Ceramide species in normal human lung fibroblasts

Fibroblasts from normal human lung were cultured and their ceramides measured by targeted LC-MS. They served as the healthy comparison for fibroblasts from idiopathic pulmonary fibrosis (IPF), a disease in which fibroblasts deposit excess scar matrix. All species share the common sphingosine (18:1;O2) backbone and differ in the N-linked fatty acid.

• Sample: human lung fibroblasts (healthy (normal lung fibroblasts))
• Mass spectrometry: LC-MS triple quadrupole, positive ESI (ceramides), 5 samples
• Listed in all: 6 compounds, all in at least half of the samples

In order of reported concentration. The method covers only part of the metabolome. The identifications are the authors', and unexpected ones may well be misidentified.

rank	molecule
1	Cer 18:1;O2/24:0
2	Cer 18:1;O2/16:0
3	Cer 18:1;O2/18:1
4	Cer 18:1;O2/20:0
5	Cer 18:1;O2/18:0
6	Cer 18:1;O2/14:0

Two species dominate: the very-long-chain C24:0 ceramide and the C16:0 ceramide. Ceramides with C18 and C20 acyl chains are much less abundant, and C14:0 ceramide is the least abundant of those measured.